**Dmel\CG6878, Reactive oxygen species modulator 1 in Drosophila melanogaster**

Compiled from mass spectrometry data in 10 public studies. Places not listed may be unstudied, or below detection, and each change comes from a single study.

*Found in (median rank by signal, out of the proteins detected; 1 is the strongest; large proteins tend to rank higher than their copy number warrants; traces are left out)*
- prepupa — no. 1600 of 6900 (1 study)
- larva — no. 1500 of 5100 (2 studies, 480 to 2500)
- testis — no. 1800 of 5700 (1 study)
- head — no. 2200 of 5300 (3 studies, 1100 to 2300)
- flight muscle — no. 1600 of 2200 (1 study)

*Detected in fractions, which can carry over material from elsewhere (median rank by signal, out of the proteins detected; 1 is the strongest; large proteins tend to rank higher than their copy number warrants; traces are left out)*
- L2-4 cells, final pellet — no. 780 of 3300 (1 study)
- Kc167 cells, nucleus — no. 860 of 3600 (1 study)
- L2-4 cells, membranes — no. 1000 of 3900 (1 study)

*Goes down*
- dissected guts of adult male Drosophila melanogaster; P. entomophila infection (16 h) vs uninfected: 1.5-fold (n=5)
- dissected guts of adult female Drosophila melanogaster; P. entomophila infection (16 h) vs uninfected: 2-fold (n=5)